## Caenorhabditis elegans CELE_F46B6.5 (LisH domain-containing protein)

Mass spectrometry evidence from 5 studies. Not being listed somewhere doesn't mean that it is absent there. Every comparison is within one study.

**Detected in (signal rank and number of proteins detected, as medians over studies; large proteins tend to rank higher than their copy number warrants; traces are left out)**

• whole animal  rank 2300 of 5200 (2 studies, 1800 to 2800)
• whole body  rank 3500 of 5100 (2 studies, 3400 to 3500)
• young adult  rank 3800 of 5400 (1 study)

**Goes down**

• adult day 12 vs adult day 2, both control RNAi, in whole adult Caenorhabditis elegans worms fed E. coli HT115: quantified only in control day 2 (n=5)